**Homo sapiens Monocarboxylate transporter 9 (SLC16A9) [Q7RTY1]**

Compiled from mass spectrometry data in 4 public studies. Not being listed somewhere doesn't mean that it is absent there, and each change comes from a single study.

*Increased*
  human Huh7 hepatoma cells | 10 mM FAC vs untreated | 3.4x (n=4)
  human Huh7 hepatoma cells | 10 mM FAC with copper vs untreated | 2.9x (n=4)
  lysosomes isolated by Lyso-IP from human K562 CRISPRi cells (total lysosomal extract) | MYLIP knockdown vs non-targeting control | 1.9x (n=3)
  lysosomes isolated by Lyso-IP from human K562 CRISPRi cells (total lysosomal extract) | ATP6V1E1 knockdown vs non-targeting control | 2.6x (n=3)
  human SH-SY5Y neuroblastoma cells | differentiation for 10 days vs undifferentiated, wild type | quantified only in WT differentiated 10 (n=3)

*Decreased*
  human hiPSC-derived Ngn2-induced neurons vs human hiPSCs | Ngn2-induced neurons (18 days) vs hiPSCs | quantified only in hiPSC (n=2)